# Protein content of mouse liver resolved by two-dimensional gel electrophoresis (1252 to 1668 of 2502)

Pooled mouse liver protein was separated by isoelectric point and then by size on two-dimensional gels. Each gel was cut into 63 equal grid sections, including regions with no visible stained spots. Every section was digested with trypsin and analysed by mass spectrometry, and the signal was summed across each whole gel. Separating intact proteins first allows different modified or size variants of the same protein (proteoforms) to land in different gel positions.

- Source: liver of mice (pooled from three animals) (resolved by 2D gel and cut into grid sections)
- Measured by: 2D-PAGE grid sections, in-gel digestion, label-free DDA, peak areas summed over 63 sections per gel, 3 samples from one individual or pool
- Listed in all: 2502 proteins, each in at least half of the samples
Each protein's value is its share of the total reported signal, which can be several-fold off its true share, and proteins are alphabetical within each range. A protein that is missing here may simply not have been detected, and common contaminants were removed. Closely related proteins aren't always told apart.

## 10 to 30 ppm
- RIKEN cDNA 1600014C10 gene (1600014C10Rik)
- Tartrate-resistant acid phosphatase type 5 (Acp5)
- Lysophosphatidic acid phosphatase type 6 (Acp6)
- Acyl-CoA synthetase short-chain family member 3, mitochondrial (Acss3)
- Beta-centractin (Actr1b)
- Adenylosuccinate synthetase isozyme 2 (Adss2)
- N(4)-(beta-N-acetylglucosaminyl)-L-asparaginase (Aga)
- Glycogen debranching enzyme (Agl)
- Angiotensinogen (Agt)
- Putative adenosylhomocysteinase 3 (Ahcyl2)
- Aminoacyl tRNA synthetase complex-interacting multifunctional protein 1 (Aimp1)
- aldose reductase (Akr1b10)
- Aldo-keto reductase a (Akr1c12)
- Aldo-keto reductase family 1, member E1 (Akr1e1)
- 1,5-anhydro-D-fructose reductase (Akr1e2)
- Annexin (Anxa1)
- Annexin A11 (Anxa11)
- Acylamino-acid-releasing enzyme (Apeh)
- Adenine phosphoribosyltransferase (Aprt)
- ADP-ribosylation factor-like protein 1 (Arl1)
- 60 kDa lysophospholipase (Aspg)
- ATP synthase F(1) complex subunit epsilon, mitochondrial (Atp5f1e)
- ATPase inhibitor, mitochondrial (Atp5if1)
- V-type proton ATPase subunit E 1 (Atp6v1e1)
- V-type proton ATPase subunit G 1 (Atp6v1g1)
- Ataxin-2 (Atxn2)
- Zinc-alpha-2-glycoprotein (Azgp1)
- Calnexin (Canx)
- Caveolae-associated protein 1 (Cavin1)
- Coiled-coil domain-containing protein 25 (Ccdc25)
- Coiled-coil domain-containing protein 90B, mitochondrial (Ccdc90b)
- Chaperonin containing TCP1 subunit 6B (Cct6b)
- Hsp90 co-chaperone Cdc37 (Cdc37)
- Cysteine dioxygenase type 1 (Cdo1)
- Carboxylic ester hydrolase (Ces1b)
- Putative glutathione-specific gamma-glutamylcyclotransferase 2 (Chac2)
- Charged multivesicular body protein 1B1 (Chmp1b1)
- Charged multivesicular body protein 3 (Chmp3)
- Charged multivesicular body protein 4b (Chmp4b)
- Creatine kinase B-type (Ckb)
- Mitochondrial disaggregase (Clpb)
- Protein canopy homolog 3 (Cnpy3)
- Cordon-bleu protein-like 1 (Cobll1)
- COMM domain-containing protein 3 (Commd3)
- Coatomer subunit zeta (Copz1)
- Src substrate cortactin (Cttn)
- Copper homeostasis protein cutC homolog (Cutc)
- Cytochrome P450 (Cyp2a22)
- Drebrin-like protein (Dbnl)
- Dynactin subunit 3 (Dctn3)
- ATP-dependent RNA helicase DDX1 (Ddx1)
- ATP-dependent RNA helicase DDX39A (Ddx39a)
- ATP-dependent RNA helicase DDX3Y (Ddx3y)
- DnaJ homolog subfamily A member 3, mitochondrial (Dnaja3)
- DnaJ homolog subfamily B member 6 (Dnajb6)
- 5-hydroxymethyl-dUMP N-hydrolase (Dnph1)
- Dipeptidyl peptidase 4 (Dpp4)
- Cytoplasmic dynein 1 intermediate chain 2 (Dync1i2)
- Eukaryotic translation initiation factor 2 subunit 3, Y-linked (Eif2s3y)
- Eukaryotic translation initiation factor 3 subunit J-B (Eif3j2)
- Eukaryotic translation initiation factor 3 subunit K (Eif3k)
- RNA helicase (Eif4a3l1)
- ELAV-like protein 1 (Elavl1)
- ER membrane protein complex subunit 10 (Emc10)
- ER membrane protein complex subunit 8 (Emc8)
- Protein 4.1 (Epb41)
- Fatty acid-binding protein, adipocyte (Fabp4)
- Fatty acid-binding protein, brain (Fabp7)
- FAS-associated death domain protein (Fadd)
- Protein FAM151B (Fam151b)
- Protocadherin Fat 3 (Fat3)
- Fibronectin (Fn1)
- Fucose mutarotase (Fuom)
- Ras GTPase-activating protein-binding protein 1 (G3bp1)
- Galactose-1-phosphate uridylyltransferase (Galt)
- Glyceraldehyde-3-phosphate dehydrogenase (Gapdhrt)
- Glycine--tRNA ligase (Gars1)
- ATPase GET3 (Get3)
- FAD-linked sulfhydryl oxidase ALR (Gfer)
- GDP-L-fucose synthase (Gfus)
- Glycerol kinase 2 (Gk2)
- Glutaredoxin-1 (Glrx)
- Ganglioside GM2 activator (Gm2a)
- Mannose-1-phosphate guanylyltransferase catalytic subunit beta (Gmppb)
- Guanine nucleotide binding protein (G protein), beta 2 (Gnb2)
- Gelsolin (Gsn)
- Glutathione S-transferase (Gstp3)
- Glycogenin-1 (Gyg1)
- glycerol kinase (Gykl1)
- Histocompatibility 2, D region locus 1 (H2-D1)
- GDH/6PGL endoplasmic bifunctional protein (H6pd)
- Histidine--tRNA ligase, cytoplasmic (Hars1)
- Hemoglobin subunit beta-1 (Hbb-b1)
- Haloacid dehalogenase-like hydrolase domain-containing 5 (Hdhd5)
- Beta-hexosaminidase subunit alpha (Hexa)
- hydroxymethylglutaryl-CoA lyase (Hmgcll1)
- Heterogeneous nuclear ribonucleoprotein D-like (Hnrnpdl)
- Histidine-rich glycoprotein (Hrg)
- Heat shock 70 kDa protein 1-like (Hspa1l)
- Heat shock protein beta-6 (Hspb6)
- Huntingtin-interacting protein K (Hypk)
- Probable gluconokinase (Idnk)
- GTP-binding protein (Ifi47)
- Immunoglobulin kappa constant (Igkc)
- Interferon inducible GTPase 1C (Iigp1c)
- Inosine triphosphate pyrophosphatase (Itpa)
- Potassium channel tetramerisation domain containing 12 (Kctd12)
- Keratin, type II cytoskeletal 7 (Krt7)
- Kinase suppressor of Ras 2 (Ksr2)
- LIM domain-binding protein 3 (Ldb3)
- Mitochondrial proton/calcium exchanger protein (Letm1)
- Protein lin-7 homolog A (Lin7a)
- Lysophospholipase-like protein 1 (Lyplal1)
- Dual specificity mitogen-activated protein kinase kinase 2 (Map2k2)
- Matrin-3 (Matr3)
- Multiple coagulation factor deficiency protein 2 homolog (Mcfd2)
- MICOS complex subunit MIC13 (Micos13)
- Protein MIX23 (Mix23)
- Small ribosomal subunit protein mS27 (Mrps27)
- Small ribosomal subunit protein bS1m (Mrps28)
- Major urinary protein 21 (Mup21)
- Major urinary protein 25 (Mup3)
- N-alpha-acetyltransferase 11 (Naa11)
- Alpha-N-acetylgalactosaminidase (Naga)
- N-acetyl-D-glucosamine kinase (Nagk)
- Gamma-soluble NSF attachment protein (Napg)
- Arylamine N-acetyltransferase 1 (Nat1)
- Arylamine N-acetyltransferase 3 (Nat3)
- Nucleolin (Ncl)
- NADH dehydrogenase [ubiquinone] 1 beta subcomplex subunit 2, mitochondrial (Ndufb2)
- NADH dehydrogenase [ubiquinone] 1 beta subcomplex subunit 3 (Ndufb3)
- Adaptin ear-binding coat-associated protein 1 (Necap1)
- Na(+)/H(+) exchange regulatory cofactor NHE-RF (Nherf2)
- NIF3-like protein 1 (Nif3l1)
- Nucleoside diphosphate kinase 3 (Nme3)
- NPC intracellular cholesterol transporter 2 (Npc2)
- NudC domain-containing protein 2 (Nudcd2)
- Bis(5'-nucleosyl)-tetraphosphatase [asymmetrical] (Nudt2)
- ADP-ribose pyrophosphatase, mitochondrial (Nudt9)
- Nuclear pore glycoprotein p62 (Nup62)
- Nuclear transport factor 2 (Nutf2)
- Platelet-activating factor acetylhydrolase IB subunit beta (Pafah1b1)
- Poly(rC)-binding protein 2 (Pcbp2)
- Choline-phosphate cytidylyltransferase B (Pcyt1b)
- Peflin (Pef1)
- Prefoldin subunit 5 (Pfdn5)
- Phosphoglycerate mutase 2 (Pgam2)
- Pirin (Pir)
- Group XIIB secretory phospholipase A2-like protein (Pla2g12b)
- Peptidyl-prolyl cis-trans isomerase F, mitochondrial (Ppif)
- Serine/threonine-protein phosphatase 6 catalytic subunit (Ppp6c)
- Proteasome subunit beta type-8 (Psmb8)
- 26S proteasome non-ATPase regulatory subunit 12 (Psmd12)
- 26S proteasome non-ATPase regulatory subunit 2 (Psmd2)
- 26S proteasome non-ATPase regulatory subunit 5 (Psmd5)
- Proteasome inhibitor PI31 subunit (Psmf1)
- Polypyrimidine tract-binding protein 3 (Ptbp3)
- Partner of Y14 and mago (Pym1)
- DNA repair protein RAD50 (Rad50)
- Ras-related protein Rap-1A (Rap1a)
- Ras-related protein Rap-1b (Rap1b)
- Histone-binding protein RBBP4 (Rbbp4)
- RNA-binding protein 3 (Rbm3)
- Retinol dehydrogenase 1 (All trans) (Rdh1)
- Retinol dehydrogenase 7 (Rdh7)
- Riboflavin kinase (Rfk)
- GTP-binding protein Rheb (Rheb)
- E3 ubiquitin-protein ligase RNF114 (Rnf114)
- Replication protein A 32 kDa subunit (Rpa2)
- Ribulose-phosphate 3-epimerase (Rpe)
- Large ribosomal subunit protein uL14 (Rpl23)
- Large ribosomal subunit protein uL15 (Rpl27a)
- Large ribosomal subunit protein uL3 (Rpl3)
- Large ribosomal subunit protein P2 (Rplp2)
- Large ribosomal subunit protein P2 (Rplp2-ps1)
- Small ribosomal subunit protein eS25 (Rps25)
- Ras suppressor protein 1 (Rsu1)
- Cytochrome c oxidase assembly protein COX16 homolog, mitochondrial (S2bpcox16)
- small monomeric GTPase (Sar1a)
- Stromal cell derived factor 2 (Sdf2)
- Succinate dehydrogenase assembly factor 2, mitochondrial (Sdhaf2)
- Protein transport protein Sec31A (Sec31a)
- Protein adenylyltransferase SelO, mitochondrial (Selenoo)
- Septin-11 (Septin11)
- Septin (Septin7)
- Septin 9 (Septin9)
- Serpin H1 (Serpinh1)
- NAD-dependent protein deacylase sirtuin-5, mitochondrial (Sirt5)
- Mitochondrial dicarboxylate carrier (Slc25a10)
- Mitochondrial 2-oxoglutarate/malate carrier protein (Slc25a11)
- Mitochondrial carnitine/acylcarnitine carrier protein (Slc25a20)
- Alpha-synuclein (Snca)
- Small nuclear ribonucleoprotein Sm D3 (Snrpd3)
- Small nuclear ribonucleoprotein-associated protein N (Snrpn)
- Extracellular superoxide dismutase [Cu-Zn] (Sod3)
- Steroid receptor RNA activator 1 (Sra1)
- Signal recognition particle subunit SRP54 (Srp54)
- Serine/arginine repetitive matrix protein 2 (Srrm2)
- Serine/arginine-rich splicing factor 5 (Srsf5)
- Serine/arginine-rich splicing factor 7 (Srsf7)
- StAR-related lipid transfer protein 4 (Stard4)
- Sulfotransferase 2A1 (Sult2a1)
- Small ubiquitin-related modifier 3 (Sumo3)
- Synapse-associated protein 1 (Syap1)
- Synaptotagmin-like 2 (Sytl2)
- Cell cycle control protein (Tmem30a)
- Troponin T, slow skeletal muscle (Tnnt1)
- Target of myb1 trafficking protein (Tom1)
- Thiamine pyrophosphokinase 1 (Tpk1)
- Nucleoprotein TPR (Tpr)
- CCA tRNA nucleotidyltransferase 1, mitochondrial (Trnt1)
- Translin-associated protein X (Tsnax)
- Ubiquitin-conjugating enzyme E2 D3 (Ube2d3)
- Ubiquitin-conjugating enzyme E2 variant 1 (Ube2v1)
- Ubiquitin-conjugating enzyme E2 variant 2 (Ube2v2)
- Ubiquilin-2 (Ubqln2)
- E3 UFM1-protein ligase 1 (Ufl1)
- UDP-glucuronosyltransferase 1A1 (Ugt1a1)
- Histone demethylase UTY (Uty)
- Vesicle-associated membrane protein-associated protein A (Vapa)
- Synaptic vesicle membrane protein VAT-1 homolog (Vat1)
- Prefoldin subunit 3 (Vbp1)
- Non-selective voltage-gated ion channel VDAC3 (Vdac3)
- Y-box-binding protein 1 (Ybx1)
- Protein archease (Zbtb8os)

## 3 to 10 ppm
- Alanyl-tRNA editing protein Aarsd1 (Aarsd1)
- Acetyl-CoA carboxylase 1 (Acaca)
- Acyl-coenzyme A thioesterase 8 (Acot8)
- Peroxisomal acyl-coenzyme A oxidase 2 (Acox2)
- Long-chain-fatty-acid--CoA ligase 5 (Acsl5)
- Actin, aortic smooth muscle (Acta2)
- Alpha-centractin (Actr1a)
- Allograft inflammatory factor 1 (Aif1)
- AH receptor-interacting protein (Aip)
- Aldehyde dehydrogenase family 16 member A1 (Aldh16a1)
- formyltetrahydrofolate dehydrogenase (Aldh1l2)
- Aldehyde dehydrogenase (Aldh3a2)
- THO complex subunit 4 (Alyref)
- Aly/REF export factor 2 (Alyref2)
- AP complex subunit beta (Ap1b1)
- AP-2 complex subunit alpha-2 (Ap2a2)
- Apolipoprotein H (Apoh)
- Apolipoprotein M (Apom)
- MICOS complex subunit Mic27 (Apool)
- ADP-ribosylation factor 6 (Arf6)
- ADP-ribosylation factor GTPase-activating protein 1 (Arfgap1)
- V-type proton ATPase subunit F (Atp6v1f)
- BAG family molecular chaperone regulator 1 (Bag1)
- Calcium-regulated heat stable protein 1 (Carhsp1)
- Caspase-3 (Casp3)
- Caveolae-associated protein 2 (Cavin2)
- CD1d1 antigen (Cd1d1)
- Cell adhesion molecule CEACAM1 (Ceacam1)
- Cell adhesion molecule CEACAM2 (Ceacam2)
- Chymotrypsin-like elastase family member 2A (Cela2a)
- Carboxylic ester hydrolase (Ces2g)
- Centrin 2 (Cetn2)
- Chitinase-like protein 4 (Chil4)
- Charged multivesicular body protein 1B2 (Chmp1b2)
- Collagen alpha-1(I) chain (Col1a1)
- Collagen alpha-1(VI) chain (Col6a1)
- COP9 signalosome complex subunit 5 (Cops5)
- Copine-1 (Cpne1)
- Serine/threonine-protein phosphatase CPPED1 (Cpped1)
- Cathepsin F (Ctsf)
- Cathepsin S (Ctss)
- Protein CutA (Cuta)
- Cytochrome P450 2C29 (Cyp2c29)
- Cytochrome P450 2C40 (Cyp2c40)
- Cytochrome P450, family 2, subfamily c, polypeptide 67 (Cyp2c67)
- Cytochrome P450 2D26 (Cyp2d26)
- Cytochrome P450 2F2 (Cyp2f2)
- CXXC motif containing zinc binding protein (Czib)
- Dystroglycan 1 (Dag1)
- dCTP pyrophosphatase 1 (Dctpp1)
- Putative hydrolase DDAH2 (Ddah2)
- DDRGK domain-containing protein 1 (Ddrgk1)
- Dynein axonemal heavy chain 2 (Dnah2)
- DnaJ homolog subfamily B member 7 (Dnajb7)
- Dynamin-1-like protein (Dnm1l)
- Protein dpy-30 homolog (Dpy30)
- Desmoglein-2 (Dsg2)
- Dynein light chain roadblock (Dynlrb1)
- Eukaryotic translation initiation factor 2A (Eif2a)
- Eukaryotic translation initiation factor 2 subunit 2 (Eif2s2)
- Emerin (Emd)
- Glutamyl aminopeptidase (Enpep)
- Epidermal growth factor receptor substrate 15-like 1 (Eps15l1)
- RNA-binding protein EWS (Ewsr1)
- Ezrin (Ezr)
- Protein FAM114A2 (Fam114a2)
- RNA 2'-O-methyltransferase FBLL1 (Fbll1)
- IgG receptor FcRn large subunit p51 (Fcgrt)
- Ferredoxin-2, mitochondrial (Fdx2)
- Fetuin beta (Fetub)
- Flotillin-1 (Flot1)
- Flavin-containing monooxygenase 1 (Fmo1)
- Fibromodulin (Fmod)
- Ketosamine-3-kinase (Fn3krp)
- Ras GTPase-activating protein-binding protein 2 (G3bp2)
- Gamma-aminobutyric acid receptor-associated protein-like 1 (Gabarapl1)
- Glutamine amidotransferase-like class 1 domain-containing protein 1 (Gatd1)
- Gamma-glutamylaminecyclotransferase (Ggact)
- Glycine dehydrogenase (decarboxylating), mitochondrial (Gldc)
- Guanine nucleotide-binding protein G(i) subunit alpha-1 (Gnai1)
- Guanine nucleotide-binding protein G(i) subunit alpha-2 (Gnai2)
- Guanine nucleotide-binding protein G(I)/G(S)/G(T) subunit beta-1 (Gnb1)
- Glucosamine-6-phosphate deaminase 1 (Gnpda1)
- Golgin A2 (Golga2)
- Guanylate kinase (Guk1)
- Histone H2A (H2ac1)
- Histone H2A.Z (H2az1)
- Adenosine 5'-monophosphoramidase HINT3 (Hint3)
- Heterogeneous nuclear ribonucleoprotein H1 (Hnrnph1)
- Heterogeneous nuclear ribonucleoprotein H3 (Hnrnph3)
- Heterogeneous nuclear ribonucleoprotein Q (Hnrnpr)
- GTPase HRas (Hras)
- Ig gamma-2A chain C region, A allele (Ighg)
- Ras GTPase-activating-like protein IQGAP2 (Iqgap2)
- Inter-alpha-trypsin inhibitor heavy chain H1 (Itih1)
- Inter alpha-trypsin inhibitor, heavy chain 4 (Itih4)
- Junction plakoglobin (Jup)
- Kinesin family member 13B (Kif13b)
- Trans-L-3-hydroxyproline dehydratase (L3hypdh)
- Lysosome-associated membrane glycoprotein 1 (Lamp1)
- Protein lin-7 homolog C (Lin7c)
- Prolow-density lipoprotein receptor-related protein 1 (Lrp1)
- Leucine-rich repeat flightless-interacting protein 2 (Lrrfip2)
- Mitogen-activated protein kinase 1 (Mapk1)
- Protein MEMO1 (Memo1)
- Methionine aminopeptidase 1 (Metap1)
- Mitochondrial pyruvate carrier 1 (Mpc1)
- Large ribosomal subunit protein uL1m (Mrpl1)
- Large ribosomal subunit protein uL13m (Mrpl13)
- Large ribosomal subunit protein uL4m (Mrpl4)
- Mitochondrial fission process protein 1 (Mtfp1)
- Myosin-6 (Myh6)
- Myosin-7B (Myh7b)
- Myosin-8 (Myh8)
- Myosin regulatory light chain 10 (Myl10)
- Myosin light polypeptide 6 (Myl6)
- N-acylneuraminate-9-phosphatase (Nanp)
- N-acetylneuraminate-9-phosphate synthase (Nans)
- Protein NDRG1 (Ndrg1)
- Complex I intermediate-associated protein 30, mitochondrial (Ndufaf1)
- Protein arginine methyltransferase NDUFAF7, mitochondrial (Ndufaf7)
- NADH dehydrogenase [ubiquinone] iron-sulfur protein 4, mitochondrial (Ndufs4)
- NADH dehydrogenase [ubiquinone] iron-sulfur protein 7, mitochondrial (Ndufs7)
- Protein NipSnap homolog 2 (Nipsnap2)
- Uridine diphosphate glucose pyrophosphatase NUDT14 (Nudt14)
- U8 snoRNA-decapping enzyme (Nudt16)
- OCIA domain-containing protein 1 (Ociad1)
- Dynamin-like GTPase OPA1, mitochondrial (Opa1)
- Oxidoreductase NAD-binding domain-containing protein 1 (Oxnad1)
- Proliferating cell nuclear antigen (Pcna)
- PEST proteolytic signal-containing nuclear protein (Pcnp)
- PDZ domain-containing protein 11 (Pdzd11)
- Astrocytic phosphoprotein PEA-15 (Pea15)
- Peroxisomal membrane protein PEX14 (Pex14)
- Polymeric immunoglobulin receptor (Pigr)
- Pyruvate kinase PKM (Pkm)
- Plexin-B2 (Plxnb2)
- Serine/threonine-protein phosphatase 2A 55 kDa regulatory subunit B alpha isoform (Ppp2r2a)
- Prostamide/prostaglandin F synthase (Prxl2b)
- Proteasome subunit beta type-9 (Psmb9)
- 26S proteasome non-ATPase regulatory subunit 10 (Psmd10)
- Ras-related protein Rab-17 (Rab17)
- RAB43, member RAS oncogene family (Rab43)
- UV excision repair protein RAD23 (Rad23a)
- Ras-related protein Rap-2c (Rap2c)
- Retinol dehydrogenase 16 (Rdh16)
- Required for excision 1-B domain-containing protein (Rex1bd)
- Rho-related GTP-binding protein RhoC (Rhoc)
- Rho-related GTP-binding protein RhoQ (Rhoq)
- Rab-interacting lysosomal protein (Rilp)
- Ribonuclease T2-A (Rnaset2a)
- Large ribosomal subunit protein uL23 (Rpl23a)
- Large ribosomal subunit protein eL27 (Rpl27)
- Large ribosomal subunit protein P1 (Rplp1)
- Small ribosomal subunit protein uS12 (Rps23)
- Small ribosomal subunit protein eS27-like (Rps27l)
- Small ribosomal subunit protein eS8 (Rps8)
- RuvB-like 1 (Ruvbl1)
- serine--tRNA ligase (Sars1)
- Ribosome maturation protein SBDS (Sbds)
- Sec1 family domain-containing protein 1 (Scfd1)
- 45 kDa calcium-binding protein (Sdf4)
- Methanethiol oxidase (Selenbp2)
- Serine protease inhibitor A3N (Serpina3n)
- NK13 (Serpinb6b)
- Splicing factor 3A subunit 3 (Sf3a3)
- SH3 domain-binding glutamic acid-rich-like protein 3 (Sh3bgrl3)
- Nucleotide exchange factor SIL1 (Sil1)
- Tricarboxylate transport protein, mitochondrial (Slc25a1)
- Mitochondrial glutamate carrier 1 (Slc25a22)
- Sarcolemma associated protein (Slmap)
- Matrin-3 (Snhg4)
- U2 small nuclear ribonucleoprotein A' (Snrpa1)
- Signal recognition particle 9 kDa protein (Srp9)
- StAR-related lipid transfer protein 5 (Stard5)
- Stathmin (Stmn1)
- Small ubiquitin-related modifier 1 (Sumo1)
- Thiamine-triphosphatase (Thtpa)
- Mitochondrial import inner membrane translocase subunit Tim10 (Timm10)
- Mitochondrial import inner membrane translocase subunit Tim13 (Timm13)
- Tubulointerstitial nephritis antigen-like (Tinagl1)
- Transmembrane emp24 domain-containing protein 10 (Tmed10)
- Troponin I, fast skeletal muscle (Tnni2)
- Trafficking protein particle complex subunit 11 (Trappc11)
- Ubiquitin-conjugating enzyme E2 L3 (Ube2l3)
- General vesicular transport factor p115 (Uso1)
- Vesicle-associated membrane protein 1 (Vamp1)
- Intermembrane lipid transfer protein VPS13B (Vps13b)
- Vacuolar protein sorting-associated protein 28 homolog (Vps28)
- WW domain-binding protein 2 (Wbp2)
- Transcriptional coactivator YAP1 (Yap1)
- Zinc finger protein ZPR1 (Zpr1)